## Glycine max Monocopper oxidase-like protein SKU5 (LOC100798971)

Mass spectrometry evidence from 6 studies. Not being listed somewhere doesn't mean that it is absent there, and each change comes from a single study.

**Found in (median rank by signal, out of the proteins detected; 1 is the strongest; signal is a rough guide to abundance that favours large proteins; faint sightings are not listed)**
root — #680 of 5500 (1 study)
leaf — #400 of 1800 (3 studies, 250 to 420)
radicle — #570 of 3100 (1 study)
leaf (Glycine max with Tetranychus urticae) — #500 of 840 (1 study)
alternative protein food — #1800 of 4300 (1 study)

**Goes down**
low phosphate vs high phosphate, in first trifoliate leaves of soybean (Williams 82) seedlings grown hydroponically: 2-fold (n=3)